**TG 41:1**

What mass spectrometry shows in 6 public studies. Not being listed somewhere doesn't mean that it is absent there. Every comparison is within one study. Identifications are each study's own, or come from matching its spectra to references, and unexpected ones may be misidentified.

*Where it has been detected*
- liver (Mus musculus); 2 studies
- subcutaneous adipose tissue (Homo sapiens); 1 study
- visceral adipose tissue (Homo sapiens); 1 study
- aortic valve (Homo sapiens); 1 study
- inguinal adipose tissue (Mus musculus); 1 study
- perigonadal adipose tissue (Mus musculus); 1 study

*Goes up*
- calcific vs mildly diseased section [bicuspid aortic valve tissue from male patients with fibro-calcific aortic valve disease]: 2.5× (n=4)
- lauric acid-rich diet vs normal chow, both with vehicle [plasma of female mice with experimental autoimmune encephalomyelitis]: 65× (n=9)